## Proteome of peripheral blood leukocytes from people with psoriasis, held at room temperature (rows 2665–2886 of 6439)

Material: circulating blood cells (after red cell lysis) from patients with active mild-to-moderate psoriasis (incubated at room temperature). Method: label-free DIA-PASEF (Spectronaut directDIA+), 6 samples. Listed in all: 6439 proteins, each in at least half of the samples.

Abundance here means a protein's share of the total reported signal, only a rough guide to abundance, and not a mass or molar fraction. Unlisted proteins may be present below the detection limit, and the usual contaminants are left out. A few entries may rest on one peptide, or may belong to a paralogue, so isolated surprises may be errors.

rank	gene	protein	share (ppm)
2665	FKBP11	Peptidyl-prolyl cis-trans isomerase FKBP11	23
2666	WASHC4	WASH complex subunit 4	23
2667	CTCF	Transcriptional repressor CTCF	23
2668	TM9SF4	Transmembrane 9 superfamily member 4	22
2669	LCK	Tyrosine-protein kinase Lck	22
2670	PNPO	Pyridoxine-5'-phosphate oxidase	22
2671	WDR82	WD repeat-containing protein 82	22
2672	RIN3	Ras and Rab interactor 3	22
2673	SERPING1	Plasma protease C1 inhibitor	22
2674	RAP2B	Ras-related protein Rap-2b	22
2675	UTRN	Utrophin	22
2676	WDR26	WD repeat-containing protein 26	22
2677	GSPT1	Eukaryotic peptide chain release factor GTP-binding subunit ERF3A	22
2678	KIAA0513	Uncharacterized protein KIAA0513	22
2679	DHRS4	Dehydrogenase/reductase SDR family member 4	22
2680	DCUN1D1	DCN1-like protein 1	22
2681	PFKFB3	6-phosphofructo-2-kinase/fructose-2,6-bisphosphatase 3	22
2682	NDE1	Nuclear distribution protein nudE homolog 1	22
2683	FAU	Ubiquitin-like FUBI-ribosomal protein eS30 fusion protein	22
2684	HK2	Hexokinase-2	22
2685	PPP2R5E	Serine/threonine-protein phosphatase 2A 56 kDa regulatory subunit epsilon isoform	22
2686	RAP1GDS1	Rap1 GTPase-GDP dissociation stimulator 1	22
2687	IGKV1-5	Immunoglobulin kappa variable 1-5	22
2688	SLC25A1	Tricarboxylate transport protein, mitochondrial	22
2689	ENSA	Alpha-endosulfine	22
2690	GPR84	G-protein coupled receptor 84	22
2691	IL17RA	Interleukin-17 receptor A	22
2692	PSMG2	Proteasome assembly chaperone 2	22
2693	RPL34	Large ribosomal subunit protein eL34	22
2694	NENF	Neudesin	22
2695	EHBP1L1	EH domain-binding protein 1-like protein 1	22
2696	STX8	Syntaxin-8	22
2697	CRYBG1	Beta/gamma crystallin domain-containing protein 1	22
2698	CCS	Copper chaperone for superoxide dismutase	22
2699	SELPLG	P-selectin glycoprotein ligand 1	22
2700	PPP4C	Serine/threonine-protein phosphatase 4 catalytic subunit	22
2701	GOLGA3	Golgin subfamily A member 3	22
2702	TGM2	Protein-glutamine gamma-glutamyltransferase 2	22
2703	APOC3	Apolipoprotein C-III	22
2704	WDR7	WD repeat-containing protein 7	22
2705	OAS3	2'-5'-oligoadenylate synthase 3	22
2706	CD180	CD180 antigen	22
2707	SGPL1	Sphingosine-1-phosphate lyase 1	22
2708	FLYWCH2	FLYWCH family member 2	22
2709	CYBC1	Cytochrome b-245 chaperone 1	22
2710	MX1	Interferon-induced GTP-binding protein Mx1	22
2711	MPEG1	Macrophage-expressed gene 1 protein	22
2712	CELF1	CUGBP Elav-like family member 1	22
2713	IGHV3-7	Immunoglobulin heavy variable 3-7	22
2714	VMP1	Vacuole membrane protein 1	22
2715	POFUT1	GDP-fucose protein O-fucosyltransferase 1	22
2716	SULT1A1	Sulfotransferase 1A1	22
2717	ZNF22	Zinc finger protein 22	22
2718	NIN	Ninein	22
2719	SEC24B	Protein transport protein Sec24B	22
2720	SRSF9	Serine/arginine-rich splicing factor 9	22
2721	CMC1	COX assembly mitochondrial protein homolog	22
2722	FUCA2	Plasma alpha-L-fucosidase	22
2723	DOK1	Docking protein 1	22
2724	FSCN1	Fascin	22
2725	RASA3	Ras GTPase-activating protein 3	22
2726	VPS41	Vacuolar protein sorting-associated protein 41 homolog	22
2727	WDR18	WD repeat-containing protein 18	22
2728	PAG1	Phosphoprotein associated with glycosphingolipid-enriched microdomains 1	22
2729	ATE1	Arginyl-tRNA--protein transferase 1	22
2730	KIAA0930	Uncharacterized protein KIAA0930	22
2731	FIS1	Mitochondrial fission 1 protein	21
2732	MAP7D1	MAP7 domain-containing protein 1	21
2733	AFG3L2	Mitochondrial inner membrane m-AAA protease component AFG3L2	21
2734	DNAJC7	DnaJ homolog subfamily C member 7	21
2735	ECPAS	Proteasome adapter and scaffold protein ECM29	21
2736	GRWD1	Glutamate-rich WD repeat-containing protein 1	21
2737	AUP1	Lipid droplet-regulating VLDL assembly factor AUP1	21
2738	PCBP3	Poly(rC)-binding protein 3	21
2739	PRMT1	Protein arginine N-methyltransferase 1	21
2740	MRPL17	Large ribosomal subunit protein bL17m	21
2741	RPEL1	Ribulose-phosphate 3-epimerase-like protein 1	21
2742	CHMP6	Charged multivesicular body protein 6	21
2743	DNAJC17	DnaJ homolog subfamily C member 17	21
2744	MAVS	Mitochondrial antiviral-signaling protein	21
2745	STAT5A	Signal transducer and activator of transcription 5A	21
2746	DGKZ	Diacylglycerol kinase zeta	21
2747	PIGU	GPI-anchor transamidase component PIGU	21
2748	DGUOK	Deoxyguanosine kinase, mitochondrial	21
2749	PDPK1	3-phosphoinositide-dependent protein kinase 1	21
2750	ATP6V1F	V-type proton ATPase subunit F	21
2751	IAH1	Isoamyl acetate-hydrolyzing esterase 1 homolog	21
2752	GALK2	N-acetylgalactosamine kinase	21
2753	PAAF1	Proteasomal ATPase-associated factor 1	21
2754	CTDSP1	Carboxy-terminal domain RNA polymerase II polypeptide A small phosphatase 1	21
2755	FPGT	Fucose-1-phosphate guanylyltransferase	21
2756	RASA1	Ras GTPase-activating protein 1	21
2757	LRSAM1	E3 ubiquitin-protein ligase LRSAM1	21
2758	GTF2B	Transcription initiation factor IIB	21
2759	DCAF11	DDB1- and CUL4-associated factor 11	21
2760	ARGLU1	Arginine and glutamate-rich protein 1	21
2761	TMED1	Transmembrane emp24 domain-containing protein 1	21
2762	AKT2	RAC-beta serine/threonine-protein kinase	21
2763	TRAPPC4	Trafficking protein particle complex subunit 4	21
2764	PXN	Paxillin	21
2765	FIP1L1	Pre-mRNA 3'-end-processing factor FIP1	21
2766	SLC27A3	Long-chain fatty acid transport protein 3	21
2767	FARSA	Phenylalanine--tRNA ligase alpha subunit	21
2768	IK	Protein Red	21
2769	VPS13A	Intermembrane lipid transfer protein VPS13A	21
2770	Q6ZSR6	Putative uncharacterized protein FLJ45256	21
2771	RTF1	RNA polymerase-associated protein RTF1 homolog	21
2772	AACS	Acetoacetyl-CoA synthetase	21
2773	APOL2	Apolipoprotein L2	21
2774	BCL7C	B-cell CLL/lymphoma 7 protein family member C	21
2775	CHUK	Inhibitor of nuclear factor kappa-B kinase subunit alpha	21
2776	PECR	Peroxisomal trans-2-enoyl-CoA reductase	21
2777	RHOT2	Mitochondrial Rho GTPase 2	21
2778	GTF2F2	General transcription factor IIF subunit 2	21
2779	FGD4	FYVE, RhoGEF and PH domain-containing protein 4	21
2780	NRM	Nurim	21
2781	ATXN3	Ataxin-3	21
2782	CD200R1	Cell surface glycoprotein CD200 receptor 1	21
2783	MBOAT7	Membrane-bound acylglycerophosphatidylinositol O-acyltransferase MBOAT7	21
2784	PRRC1	Protein PRRC1	21
2785	SYTL4	Synaptotagmin-like protein 4	21
2786	CDC73	Parafibromin	21
2787	INTS3	Integrator complex subunit 3	21
2788	SCRIB	Protein scribble homolog	21
2789	GUK1	Guanylate kinase	21
2790	ARID1A	AT-rich interactive domain-containing protein 1A	21
2791	EMB	Embigin	21
2792	NDUFA12	NADH dehydrogenase [ubiquinone] 1 alpha subcomplex subunit 12	21
2793	PIP4K2C	Phosphatidylinositol 5-phosphate 4-kinase type-2 gamma	21
2794	NUDT4	Diphosphoinositol polyphosphate phosphohydrolase 2	21
2795	PCYOX1L	Prenylcysteine oxidase 1-like	21
2796	ZBTB8OS	Protein archease	21
2797	IER3IP1	Immediate early response 3-interacting protein 1	21
2798	SELENOF	Selenoprotein F	21
2799	DENND4B	DENN domain-containing protein 4B	21
2800	FBXO6	F-box only protein 6	21
2801	HTRA2	Serine protease HTRA2, mitochondrial	21
2802	PCF11	Pre-mRNA cleavage complex 2 protein Pcf11	21
2803	BCAS2	Pre-mRNA-splicing factor SPF27	21
2804	SIRT5	NAD-dependent protein deacylase sirtuin-5, mitochondrial	20
2805	PITRM1	Presequence protease, mitochondrial	20
2806	GNG10	Guanine nucleotide-binding protein G(I)/G(S)/G(O) subunit gamma-10	20
2807	RBP4	Retinol-binding protein 4	20
2808	PRPF38A	Pre-mRNA-splicing factor 38A	20
2809	ALG5	ALG5 dolichyl-phosphate beta-glucosyltransferase	20
2810	CNOT10	CCR4-NOT transcription complex subunit 10	20
2811	TBC1D17	TBC1 domain family member 17	20
2812	USP8	Ubiquitin carboxyl-terminal hydrolase 8	20
2813	APP	Amyloid-beta precursor protein	20
2814	AHCYL1	S-adenosylhomocysteine hydrolase-like protein 1	20
2815	SPECC1	Cytospin-B	20
2816	RASGRP4	RAS guanyl-releasing protein 4	20
2817	GMEB2	Glucocorticoid modulatory element-binding protein 2	20
2818	LGALS3BP	Galectin-3-binding protein	20
2819	PPP2R5C	Serine/threonine-protein phosphatase 2A 56 kDa regulatory subunit	20
2820	INPP4A	Inositol polyphosphate-4-phosphatase type I A	20
2821	TOR1B	Torsin-1B	20
2822	RMC1	Regulator of MON1-CCZ1 complex	20
2823	VPS8	Vacuolar protein sorting-associated protein 8 homolog	20
2824	SLC12A6	Solute carrier family 12 member 6	20
2825	PIN1	Peptidyl-prolyl cis-trans isomerase NIMA-interacting 1	20
2826	MCCC2	Methylcrotonoyl-CoA carboxylase beta chain, mitochondrial	20
2827	DSP	Desmoplakin	20
2828	DERPC	Decreased expression in renal and prostate cancer protein	20
2829	P4HA1	Prolyl 4-hydroxylase subunit alpha-1	20
2830	CLCN7	H(+)/Cl(-) exchange transporter 7	20
2831	ZNF185	Zinc finger protein 185	20
2832	CXCR1	C-X-C chemokine receptor type 1	20
2833	PPAT	Amidophosphoribosyltransferase	20
2834	IGHV1-18/IGHV1-2	Immunoglobulin heavy variable 1-18	20
2835	MAPKAPK2	MAP kinase-activated protein kinase 2	20
2836	TAF1L	Transcription initiation factor TFIID subunit 1-like	20
2837	PLCD1	1-phosphatidylinositol 4,5-bisphosphate phosphodiesterase delta-1	20
2838	CSF2RA	Granulocyte-macrophage colony-stimulating factor receptor subunit alpha	20
2839	NFATC2	Nuclear factor of activated T-cells, cytoplasmic 2	20
2840	FGFR1OP2	FGFR1 oncogene partner 2	20
2841	MAFG	Transcription factor MafG	20
2842	POLR2B	DNA-directed RNA polymerase II subunit RPB2	20
2843	ALDH5A1	Succinate-semialdehyde dehydrogenase, mitochondrial	20
2844	WIPI1	WD repeat domain phosphoinositide-interacting protein 1	20
2845	LEO1	RNA polymerase-associated protein LEO1	20
2846	ATG5	Autophagy protein 5	20
2847	GGPS1	Geranylgeranyl pyrophosphate synthase	20
2848	TRIOBP	TRIO and F-actin-binding protein	20
2849	GIMAP1	GTPase IMAP family member 1	20
2850	GCSH	Glycine cleavage system H protein, mitochondrial	20
2851	ORC5	Origin recognition complex subunit 5	20
2852	MIA2	Melanoma inhibitory activity protein 2	20
2853	COLGALT1	Procollagen galactosyltransferase 1	20
2854	MCFD2	Multiple coagulation factor deficiency protein 2	20
2855	PTPRCAP	Protein tyrosine phosphatase receptor type C-associated protein	20
2856	SAA4	Serum amyloid A-4 protein	20
2857	BRD2	Bromodomain-containing protein 2	20
2858	SERINC1	Serine incorporator 1	20
2859	IDH3G	Isocitrate dehydrogenase [NAD] subunit gamma, mitochondrial	20
2860	PRKAB1	5'-AMP-activated protein kinase subunit beta-1	20
2861	SUSD3	Sushi domain-containing protein 3	20
2862	ARL6IP1	ADP-ribosylation factor-like protein 6-interacting protein 1	20
2863	ACP3	Prostatic acid phosphatase	20
2864	TRNT1	CCA tRNA nucleotidyltransferase 1, mitochondrial	20
2865	MTREX	Exosome RNA helicase MTR4	20
2866	IKBKB	Inhibitor of nuclear factor kappa-B kinase subunit beta	20
2867	STX5	Syntaxin-5	20
2868	SLC29A1	Equilibrative nucleoside transporter 1	20
2869	PAPOLA	Poly(A) polymerase alpha	20
2870	UBE2O	(E3-independent) E2 ubiquitin-conjugating enzyme	20
2871	DDX24	ATP-dependent RNA helicase DDX24	20
2872	MBD2	Methyl-CpG-binding domain protein 2	20
2873	SSNA1	Microtubule nucleation factor SSNA1	20
2874	ZNF512B	Zinc finger protein 512B	20
2875	SLC39A11	Zinc transporter ZIP11	20
2876	TFG	Protein TFG	20
2877	TBC1D24	TBC1 domain family member 24	20
2878	TTPAL	Alpha-tocopherol transfer protein-like	20
2879	ERBIN	Erbb2 interacting protein	19
2880	PDE5A	cGMP-specific 3',5'-cyclic phosphodiesterase	19
2881	SNX15	Sorting nexin-15	19
2882	NAAA	N-acylethanolamine-hydrolyzing acid amidase	19
2883	SYNE3	Nesprin-3	19
2884	LACTB2	Endoribonuclease LACTB2	19
2885	SRRM1	Serine/arginine repetitive matrix protein 1	19
2886	RBM14	RNA-binding protein 14	19